## TXNL1 – PITH domain-containing protein, Felis catus [A0ABI7YDP3]

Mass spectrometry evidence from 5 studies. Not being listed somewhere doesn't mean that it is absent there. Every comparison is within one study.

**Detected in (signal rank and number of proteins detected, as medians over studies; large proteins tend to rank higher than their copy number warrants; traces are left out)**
- oocytes — no. 780 of 3200 (1 study)
- brain — no. 510 of 1300 (1 study)
- renal cortex — no. 940 of 2600 (1 study)
- blood serum — no. 960 of 1600 (1 study)
- skeletal muscle — no. 1100 of 2100 (1 study)
- renal medulla — no. 1200 of 2400 (1 study)